## Glycine max 3-oxoacyl-[acyl-carrier-protein] reductase (LOC100809809) [A0A0R0F5Q2]

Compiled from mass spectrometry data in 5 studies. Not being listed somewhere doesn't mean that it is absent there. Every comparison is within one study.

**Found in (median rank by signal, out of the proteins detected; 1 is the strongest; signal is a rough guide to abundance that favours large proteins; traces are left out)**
alternative protein food	rank 650 of 4300 (1 study)
root	rank 830 of 5500 (1 study)
seed	rank 660 of 3500 (1 study)
miso (microbial community with Glycine max)	rank 520 of 1200 (1 study)
tofu	rank 560 of 1300 (1 study)
leaf (Glycine max with Tetranychus urticae)	rank 560 of 840 (1 study)
leaf	rank 590 of 850 (1 study)